**Caenorhabditis elegans MYND-type domain-containing protein (bra-2)**

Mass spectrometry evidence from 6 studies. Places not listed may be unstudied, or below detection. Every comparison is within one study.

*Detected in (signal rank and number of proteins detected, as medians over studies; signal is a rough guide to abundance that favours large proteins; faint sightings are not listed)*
young adult — no. 2600 of 4900 (1 study)
whole organism — no. 2800 of 5200 (2 studies, 2500 to 3000)
whole animal — no. 3600 of 5500 (2 studies, 3500 to 3600)

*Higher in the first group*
ufd-3 mutant vs wild type, in whole Caenorhabditis elegans worms: 1.7× (n=3)
tif-1A RNAi vs control RNAi at adult day 12, in whole adult Caenorhabditis elegans worms fed E. coli HT115: 1.9× (n=5)